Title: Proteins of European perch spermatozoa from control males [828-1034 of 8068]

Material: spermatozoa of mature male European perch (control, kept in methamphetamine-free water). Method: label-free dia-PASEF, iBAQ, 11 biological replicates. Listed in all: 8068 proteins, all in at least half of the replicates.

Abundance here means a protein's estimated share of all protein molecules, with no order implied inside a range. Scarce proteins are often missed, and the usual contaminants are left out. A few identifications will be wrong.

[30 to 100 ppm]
gene,name
DHX29,ATP-dependent RNA helicase DHX29
EIF3G,Eukaryotic translation initiation factor 3 subunit G
EPR50_G00000770,AP-2 complex subunit alpha
EPR50_G00004690,RING-type E3 ubiquitin transferase
EPR50_G00005330,MPN domain-containing protein
EPR50_G00019050,Annexin
EPR50_G00030330,non-specific serine/threonine protein kinase
EPR50_G00036680,pancreatic elastase
EPR50_G00039450,Solute carrier family 25 member 34
EPR50_G00042670,Bis(5-nucleosyl)-tetraphosphatase [asymmetrical]
EPR50_G00044500,thioredoxin-disulfide reductase
EPR50_G00048960,Peptidyl-prolyl cis-trans isomerase
EPR50_G00049270,Cilia- and flagella-associated protein 157
EPR50_G00050840,TGF-beta family profile domain-containing protein
EPR50_G00051960,CE051
EPR50_G00071340,Small ribosomal subunit protein eS21
EPR50_G00072480,Tubulin alpha chain
EPR50_G00072510,Tubulin alpha chain
EPR50_G00073050,peptidylprolyl isomerase
EPR50_G00082230,Protein NDRG3
EPR50_G00082680,vesicle-fusing ATPase
EPR50_G00090970,"Creatine kinase U-type, mitochondrial"
EPR50_G00092800,Actin-related protein 6
EPR50_G00093380,Uncharacterized protein
EPR50_G00102260,Agenet-like domain-containing protein
EPR50_G00122800,Glypican 5c
EPR50_G00126320,Cell division protein kinase 5
EPR50_G00130220,Proteasome subunit beta
EPR50_G00135210,Carbonic anhydrase
EPR50_G00137830,Inositol polyphosphate-related phosphatase domain-containing protein
EPR50_G00145230,NADH dehydrogenase [ubiquinone] 1 beta subcomplex subunit 9
EPR50_G00155820,Dynamin N-terminal domain-containing protein
EPR50_G00161300,Serine/threonine-protein phosphatase
EPR50_G00165000,Importin N-terminal domain-containing protein
EPR50_G00186970,HD domain-containing protein
EPR50_G00190100,Ras-related protein Rab-15
EPR50_G00198130,Pyruvate carboxylase
EPR50_G00200760,ADF-H domain-containing protein
EPR50_G00203950,Uncharacterized protein
EPR50_G00222780,BZIP domain-containing protein
EPR50_G00224330,"Palmitoyl-protein thioesterase ABHD10, mitochondrial"
EPR50_G00227240,SH2 domain-containing protein
EPR50_G00229250,small monomeric GTPase
EPR50_G00231940,Ras-related protein Rab-19-like
EPR50_G00232290,Adenosylhomocysteinase
EPR50_G00236000,Tubulin alpha chain
EPR50_G00244200,Uncharacterized protein
EPR50_G00244490,S-formylglutathione hydrolase
EPR50_G00244650,HMG box domain-containing protein
EPR50_G00244850,Cyclin-dependent kinase 20
IMPDH,Inosine-5-monophosphate dehydrogenase
PFLUV_G00002300,Importin N-terminal domain-containing protein
PFLUV_G00006460,GP-PDE domain-containing protein
PFLUV_G00008490,OCIA domain-containing protein 1
PFLUV_G00011300,Cytosol aminopeptidase
PFLUV_G00015910,Eukaryotic translation initiation factor 4H
PFLUV_G00017940,Aldehyde dehydrogenase
PFLUV_G00021640,DUS-like FMN-binding domain-containing protein
PFLUV_G00024360,Thioredoxin domain-containing protein 17
PFLUV_G00024570,Dehydrogenase/reductase SDR family member 11
PFLUV_G00024750,SAM domain-containing protein
PFLUV_G00025380,NADH dehydrogenase [ubiquinone] 1 subunit C2
PFLUV_G00026560,Cadherin domain-containing protein
PFLUV_G00026700,Nucleoporin Nup88
PFLUV_G00029310,DNA damage-binding protein 1
PFLUV_G00029450,BBSome complex member BBS4
PFLUV_G00030440,Ig-like domain-containing protein
PFLUV_G00031210,ADP-ribosylation factor-like protein 6
PFLUV_G00031480,IST1 homolog
PFLUV_G00032300,Lysine--tRNA ligase
PFLUV_G00032750,Protein kinase domain-containing protein
PFLUV_G00033280,Centromere protein N
PFLUV_G00033570,Mitochondrial pyruvate carrier
PFLUV_G00034560,Uncharacterized protein
PFLUV_G00038440,ethanolamine kinase
PFLUV_G00038940,"Acyl-CoA dehydrogenase family member 9, mitochondrial"
PFLUV_G00041240,Tbk1/Ikki binding domain-containing protein
PFLUV_G00042190,Vesicle-associated membrane protein 3
PFLUV_G00043240,Methyltransferase type 11 domain-containing protein
PFLUV_G00043300,Prefoldin subunit 5
PFLUV_G00044060,Methylosome protein WDR77
PFLUV_G00044950,N-acyl-aliphatic-L-amino acid amidohydrolase
PFLUV_G00045080,Peptidyl-prolyl cis-trans isomerase
PFLUV_G00045880,Guanine nucleotide-binding protein G(I)/G(S)/G(T) subunit beta-1
PFLUV_G00046520,Autophagy-related protein 7
PFLUV_G00046580,isoleucine--tRNA ligase
PFLUV_G00048290,Ubiquitin thioesterase OTU
PFLUV_G00050060,peptidyl-tRNA hydrolase
PFLUV_G00057300,Sodium/potassium-transporting ATPase subunit beta-1-interacting protein
PFLUV_G00058980,Translocon-associated protein subunit delta
PFLUV_G00059150,Peptidase S1 domain-containing protein
PFLUV_G00060030,PABS domain-containing protein
PFLUV_G00060770,MSP domain-containing protein
PFLUV_G00060970,Aminomethyltransferase
PFLUV_G00065390,Refilin A
PFLUV_G00065670,Malectin domain-containing protein
PFLUV_G00065710,Cytochrome c oxidase subunit
PFLUV_G00070910,Leucine-rich repeat-containing protein 43
PFLUV_G00072450,Mitochondrial ribosomal protein S36
PFLUV_G00074540,Histone H2A
PFLUV_G00075710,C2 domain-containing protein
PFLUV_G00077090,Serpin domain-containing protein
PFLUV_G00077220,Serpin domain-containing protein
PFLUV_G00079200,Anaphase-promoting complex subunit 4 WD40 domain-containing protein
PFLUV_G00079640,Glycerol-3-phosphate dehydrogenase
PFLUV_G00087010,AB hydrolase-1 domain-containing protein
PFLUV_G00089070,Ras-related protein Rab-11A
PFLUV_G00090230,Cathepsin S
PFLUV_G00094150,Protein kinase domain-containing protein
PFLUV_G00094260,C2H2-type domain-containing protein
PFLUV_G00095370,EF-hand domain-containing protein
PFLUV_G00095890,Catalase
PFLUV_G00097060,J domain-containing protein
PFLUV_G00099800,2-oxoadipate dehydrogenase complex component E1
PFLUV_G00100040,"Troponin T2d, cardiac"
PFLUV_G00100050,Dynamin-1-like protein
PFLUV_G00100650,Uncharacterized protein
PFLUV_G00103140,Bardet-Biedl syndrome 2 protein homolog
PFLUV_G00108270,non-specific serine/threonine protein kinase
PFLUV_G00109940,"NADH dehydrogenase [ubiquinone] 1 beta subcomplex subunit 5, mitochondrial"
PFLUV_G00110660,Calreticulin
PFLUV_G00110710,UBX domain-containing protein
PFLUV_G00113430,Calcium load-activated calcium channel
PFLUV_G00113850,Calreticulin
PFLUV_G00117320,DUF4200 domain-containing protein
PFLUV_G00120420,Large ribosomal subunit protein uL24
PFLUV_G00121240,Solute carrier family 25 member 53
PFLUV_G00124240,Macro domain-containing protein
PFLUV_G00135720,Tubulin beta chain
PFLUV_G00136690,long-chain-fatty-acid--CoA ligase
PFLUV_G00138550,Immunoglobulin subtype domain-containing protein
PFLUV_G00139180,Coiled-coil domain containing 18
PFLUV_G00141930,3-hydroxyisobutyryl-CoA hydrolase
PFLUV_G00144790,Trichohyalin-plectin-homology domain-containing protein
PFLUV_G00146490,Malic enzyme
PFLUV_G00151350,Asparagine synthetase [glutamine-hydrolyzing]
PFLUV_G00153670,Apple domain-containing protein
PFLUV_G00157670,Small ribosomal subunit protein uS7
PFLUV_G00164510,NADP-dependent oxidoreductase domain-containing protein
PFLUV_G00168730,Uncharacterized protein
PFLUV_G00171810,Complement factor I
PFLUV_G00172830,Aminotransferase class I/classII domain-containing protein
PFLUV_G00174940,Nucleoside diphosphate kinase
PFLUV_G00175790,Nuclear pore complex protein Nup85
PFLUV_G00179000,Oxidized purine nucleoside triphosphate hydrolase
PFLUV_G00179120,Golgi SNAP receptor complex member 2
PFLUV_G00182550,Clathrin adaptor alpha-adaptin appendage C-terminal subdomain domain-containing protein
PFLUV_G00187030,Plac8 onzin related protein 2
PFLUV_G00187670,"Arginine--tRNA ligase, cytoplasmic"
PFLUV_G00188180,AP complex subunit beta
PFLUV_G00190070,Uncharacterized protein
PFLUV_G00190350,Argininosuccinate lyase
PFLUV_G00191900,GPI transamidase component PIG-S
PFLUV_G00192180,Fibronectin type-III domain-containing protein
PFLUV_G00192550,H(+)-transporting two-sector ATPase
PFLUV_G00194520,Barrier-to-autointegration factor
PFLUV_G00194840,ER membrane protein complex subunit 6
PFLUV_G00195930,TIP41-like protein
PFLUV_G00198450,Ferrochelatase
PFLUV_G00198460,"Asparagine--tRNA ligase, cytoplasmic"
PFLUV_G00202110,Mitochondrial fission process protein 1
PFLUV_G00202540,Nuclear pore complex protein Nup214 phenylalanine-glycine (FG) domain-containing protein
PFLUV_G00203540,26S proteasome non-ATPase regulatory subunit 5
PFLUV_G00204050,1-acyl-sn-glycerol-3-phosphate acyltransferase
PFLUV_G00204290,Complement component C9
PFLUV_G00205760,"Short-chain specific acyl-CoA dehydrogenase, mitochondrial"
PFLUV_G00210690,Centrosomal protein of 128 kDa
PFLUV_G00212620,40S ribosomal protein S12
PFLUV_G00213110,trans-L-3-hydroxyproline dehydratase
PFLUV_G00214220,DM10 domain-containing protein
PFLUV_G00215450,DUF4685 domain-containing protein
PFLUV_G00216190,Inactive hydroxysteroid dehydrogenase-like protein 1
PFLUV_G00218930,CUL7/CUL9 N-terminal domain-containing protein
PFLUV_G00220360,Metaxin 2
PFLUV_G00222070,Domain of unknown function with conserved HDNR motif domain-containing protein
PFLUV_G00224230,Small monomeric GTPase
PFLUV_G00225550,Hyaluronan-binding protein 2
PFLUV_G00226510,Cilia- and flagella-associated protein 46
PFLUV_G00231050,Synaptosomal-associated protein
PFLUV_G00234780,Uncharacterized protein
PFLUV_G00235840,Uncharacterized protein
PFLUV_G00236750,isoleucine--tRNA ligase
PFLUV_G00236780,Enoyl reductase (ER) domain-containing protein
PFLUV_G00242610,Voltage-dependent anion-selective channel protein 2
PFLUV_G00243070,Enoyl reductase (ER) domain-containing protein
PFLUV_G00243800,Tectonic domain-containing protein
PFLUV_G00245700,Radial spoke head 10 homolog B2
PFLUV_G00246850,VPS35 endosomal protein-sorting factor-like
PFLUV_G00246980,Leucine-rich repeat-containing protein 18
PFLUV_G00247480,"NADPH:adrenodoxin oxidoreductase, mitochondrial"
PFLUV_G00248240,Manganese-dependent ADP-ribose/CDP-alcohol diphosphatase
PFLUV_G00249040,"Transcription factor A, mitochondrial"
PFLUV_G00254270,Proteasome activator complex subunit 1
PFLUV_G00254400,Importin N-terminal domain-containing protein
PFLUV_G00256360,MSP domain-containing protein
PFLUV_G00258860,HotDog ACOT-type domain-containing protein
PFLUV_G00259360,Cytochrome b5 heme-binding domain-containing protein
PFLUV_G00259390,Complex 1 LYR protein domain-containing protein
PFLUV_G00260310,Leukotriene A(4) hydrolase
PFLUV_G00262610,NADH dehydrogenase [ubiquinone] 1 alpha subcomplex subunit 12
PFLUV_G00265490,Transmembrane protein 209
PFLUV_G00268440,NADH dehydrogenase [ubiquinone] 1 alpha subcomplex subunit 5
PFLUV_G00271100,2Fe-2S ferredoxin-type domain-containing protein
PFLUV_G00273980,Sodium/potassium-transporting ATPase subunit alpha
PFLUV_G00276540,Cytochrome P450 20A1
S22BB,Vesicle-trafficking protein SEC22b-b
tf,Serotransferrin